U6 snRNA-associated Sm-like protein LSm5 (Lsm5) in Mus musculus

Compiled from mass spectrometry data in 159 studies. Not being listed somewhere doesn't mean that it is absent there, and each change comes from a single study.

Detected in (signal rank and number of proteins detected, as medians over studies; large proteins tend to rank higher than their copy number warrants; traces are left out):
  spinal cord stem cell cultures  no. 470 of 7700 (1 study)
  primary myoblasts  no. 550 of 6000 (1 study)
  full-grown oocytes  no. 340 of 2200 (1 study)
  embryonic cerebral cortex  no. 680 of 6200 (2 studies, 660 to 700)
  2-cell embryo  no. 470 of 1800 (2 studies, 380 to 560)
  1-cell embryo  no. 490 of 2000 (2 studies, 370 to 620)
  liver-recruited macrophages  no. 790 of 4600 (1 study)
  brain endothelial cells  no. 870 of 4900 (2 studies, 830 to 920)
  preMegE bone marrow progenitors  no. 840 of 4200 (1 study)
  morula  no. 740 of 3300 (3 studies, 620 to 1900)
  8-cell embryo  no. 660 of 2400 (3 studies, 360 to 2400)
  MutuDC cells  no. 1100 of 6400 (1 study)
  preCFU-E bone marrow progenitors  no. 940 of 4400 (1 study)
  Pfa1 cells  no. 920 of 4100 (1 study)
  olfactory bulb  no. 910 of 3600 (1 study)
  metaphase II oocytes  no. 610 of 1600 (1 study)
  3T3-L1 adipocytes  no. 850 of 3000 (1 study)
  4-cell embryo  no. 720 of 2000 (3 studies, 520 to 1900)
  immortalized bone marrow-derived macrophages  no. 920 of 3200 (2 studies, 750 to 1100)
  glomerulus  no. 1400 of 7400 (2 studies, 420 to 2400)
  neocortex  no. 1200 of 5100 (1 study)
  mammary tumor cells  no. 880 of 2700 (1 study)
  germinal vesicle oocytes  no. 670 of 1600 (1 study)
  spleen T cells  no. 1000 of 3300 (1 study)
  oocytes  no. 1100 of 3600 (4 studies, 940 to 2000)
  CD4+ T cells  no. 1500 of 5900 (4 studies, 590 to 4400)
  embryonic stem cells  no. 1400 of 5000 (12 studies, middle half 1200 to 2000)
  Renca cells  no. 620 of 920 (1 study)
  spermatogonia  no. 1800 of 7300 (1 study)
  mIMCD-3 cells  no. 1500 of 4700 (1 study)
  ovary  no. 2000 of 7900 (1 study)
  blood progenitor cells  no. 2100 of 8300 (1 study)
  CD8+ T cells  no. 1800 of 5600 (6 studies, 170 to 3100)
  GT1-7 cells  no. 1500 of 4200 (1 study)
  round spermatids  no. 2000 of 7000 (1 study)
  osteoclasts  no. 1400 of 3400 (1 study)
  cochlea  no. 860 of 1300 (1 study)
  sciatic nerve  no. 2000 of 7000 (3 studies, 1400 to 2000)
  Th17 cells  no. 1400 of 3100 (1 study)
  spermatocytes  no. 2100 of 7000 (1 study)
  neural stem cells  no. 2000 of 6500 (2 studies, 1900 to 2200)
  intestinal organoids  no. 1700 of 4400 (2 studies, 1600 to 1800)
  blastocyst  no. 1400 of 3100 (2 studies, 920 to 1900)
  splenic CD4+ T cells  no. 1100 of 1700 (1 study)
  back skin  no. 1700 of 3600 (1 study)
  corpus callosum  no. 1900 of 4500 (1 study)
  Hepa 1-6 cells  no. 2300 of 6100 (2 studies, 53 to 4500)
  T cells  no. 2000 of 4500 (2 studies, 1100 to 2800)
  colon epithelial cells  no. 2000 of 4700 (2 studies, 1200 to 2800)
  embryo  no. 2200 of 5400 (2 studies, 1500 to 2900)
  skeletal muscle  no. 2300 of 6100 (2 studies, 2100 to 2600)
  thymus  no. 2800 of 7900 (2 studies, 2500 to 3100)
  NIH-3T3 cells  no. 1900 of 3900 (3 studies, 1400 to 2900)
  MII oocytes  no. 1700 of 3000 (3 studies, 400 to 1900)
  lung fibroblasts  no. 2800 of 7100 (1 study)
  hepatocytes  no. 2100 of 3900 (3 studies, 990 to 3800)
  microglia  no. 2600 of 6000 (3 studies, 1600 to 4300)
  colon  no. 3400 of 9400 (2 studies, 2100 to 4600)
  testis  no. 3200 of 8400 (3 studies, 2000 to 3300)
  forepaw  no. 2100 of 3500 (1 study)
  Pfa1 embryonic fibroblasts  no. 1900 of 2800 (1 study)
  Ba/F3 cells  no. 1900 of 2900 (1 study)
  cecum  no. 2300 of 4200 (1 study)
  embryonic fibroblasts  no. 2600 of 5000 (7 studies, 1200 to 4000)
  cortical cultures (Mus musculus with Human alphaherpesvirus 1)  no. 2400 of 4100 (1 study)
  cardiomyocytes  no. 2800 of 5500 (1 study)
  dentate gyrus  no. 2700 of 4700 (1 study)
  liver  no. 2800 of 5300 (10 studies, middle half 2500 to 3100)
  bone marrow-derived macrophages  no. 3100 of 6200 (3 studies, 1700 to 3400)
  IMG microglial cells  no. 3600 of 8100 (1 study)
  iKras PDAC cells  no. 2900 of 5100 (1 study)
  fibroblasts  no. 3600 of 7900 (1 study)
  Hoxb8-derived macrophages  no. 2700 of 4300 (1 study)
  epididymal white adipose tissue  no. 2900 of 4800 (1 study)
  cerebral cortex  no. 3500 of 6800 (1 study)
  LM3 cells  no. 3200 of 5800 (1 study)
  lung  no. 3000 of 5000 (3 studies, 2600 to 3200)
  preosteoclasts  no. 3200 of 5600 (1 study)
  cortical cultures  no. 2800 of 4200 (1 study)
  hematopoietic progenitor cells  no. 3600 of 6600 (1 study)
  naive CD8+ T cells  no. 2900 of 4300 (1 study)
  head  no. 3500 of 5800 (1 study)
  retinal progenitor cells  no. 3200 of 4700 (1 study)
  forebrain  no. 4100 of 7600 (1 study)
  BV-2 cells  no. 3700 of 6100 (2 studies, 3400 to 4000)
  small intestine  no. 4100 of 6900 (1 study)
  N9 microglia  no. 3900 of 6300 (1 study)
  lung tumor  no. 3800 of 5500 (1 study)
  NSC-34 cells  no. 4100 of 6300 (1 study)
  cytotoxic T cells  no. 4200 of 6800 (3 studies, 1800 to 4400)
  activated B cells  no. 4600 of 7800 (2 studies, 3400 to 5900)
  ileum  no. 4100 of 6100 (1 study)
  thalamus  no. 5100 of 8800 (1 study)
  pluripotent stem cells  no. 4800 of 7000 (1 study)
  ML-1 cells  no. 4900 of 7000 (1 study)

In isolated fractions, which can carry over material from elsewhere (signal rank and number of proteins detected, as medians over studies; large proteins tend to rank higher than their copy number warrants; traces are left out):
  MC38 cells, culture medium  no. 180 of 1800 (1 study)
  bone marrow, cytoplasm  no. 740 of 7300 (1 study)
  cortical neuron soma, soma  no. 700 of 5800 (1 study)
  cortical neuron neurites, neurites  no. 820 of 4500 (1 study)
  iKras PDAC cells, OOPS organic phase  no. 650 of 2600 (1 study)
  brain, nucleus  no. 770 of 3100 (1 study)
  embryonic stem cells, nucleus  no. 1000 of 5400 (2 studies, 900 to 1200)
  liver, nucleus  no. 800 of 2800 (1 study)
  astrocytes, culture medium  no. 970 of 3400 (1 study)
  brain microvessels, microvascular fragments  no. 2700 of 9100 (1 study)

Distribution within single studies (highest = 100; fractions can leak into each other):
  late 1-cell embryo 100, late 2-cell embryo 90, 4-cell embryo 72, MII oocytes 68, down to blastocyst 10

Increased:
  leukemia with heterozygous mutant IL7R vs control pro/pre-B cells — sorted CD45-intermediate B220-intermediate IgM-negative pro- and pre-B cell precursors from bone marrow of mice — 1.6× (n=3)
  heterozygous Chchd10 mutant knock-in vs wild type — heart tissue of mice — 1.4× (n=4)
  LPS (6 h) vs untreated, in MARCKS knockout cells — immortalized mouse macrophages with CRISPR MARCKS knockout — 1.8× (n=3)
  LPS (24 h) vs untreated, in MARCKS knockout cells — immortalized mouse macrophages with CRISPR MARCKS knockout — 1.6× (n=3)
  NPLC0393 vs no NPLC0393, both with CCl4 — liver of male C57BL/6 mice — 1.8× (n=3)
  postnatal day 5 vs day 2 — oocytes isolated from mouse ovaries — 1.7× (n=6)
  zygotene vs leptotene spermatocytes — sorted male germ cells from mouse testis — 1.6× (n=3)
  retinoic acid (36 h) vs untreated — in vitro cultured undifferentiated spermatogonia from mouse testis — 1.3× (n=3)

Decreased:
  LPS and IL-4 (24 h) vs naive — CD19+ B cells sorted from lymph nodes of adult C57BL/6 mice — 2× (n=3)
  blastocyst vs full-grown oocyte — blastocysts from C57BL/6J female x PWK/PhJ male mice, cultured in vitro from 8-cell embryos vs full-grown oocytes of C57BL/6J female mice — 2.9× (n=2)
  Compound 27 Elovl1 inhibitor (7 days) vs vehicle — membrane fraction of bone marrow cells from INR leukemic mice co-cultured with bone marrow endothelial cells — 1.7× (n=3)
  RDEB vs wild type, 3-4 weeks old — forepaws of mice — quantified only in WT 4 wk (n=3)
  Neisseria OMVs (50 µg/mL, 24 h) vs PBS — mouse macrophages in culture — 2.1× (n=3)
  round spermatids vs late diplotene spermatocytes — sorted male germ cells from mouse testis — 1.7× (n=3)
  early pachytene vs zygotene spermatocytes — sorted male germ cells from mouse testis — 1.9× (n=3)

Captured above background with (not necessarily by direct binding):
  TUBA4A pull-down vs GFP alone — affinity pull-downs from cultured mouse cells — quantified only in TUBA4A bait (n=8)
  wild-type Morc3-3xFLAG rescue pull-down vs untagged control pull-down — anti-FLAG pull-downs from crosslinked chromatin of mouse embryonic stem cells — quantified only in Morc3 wt rescue (n=3)

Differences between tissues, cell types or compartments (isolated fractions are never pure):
  pericentric heterochromatin vs whole nuclei, brain — Mus musculus brain — 57× lower (n=3)
  isolated brain endothelial cells vs full brain tissue — Mus musculus — quantified only in Brain endothelial cells (n=4)
  pDC vs cDC1 — Mus musculus — 3.2× lower (n=4)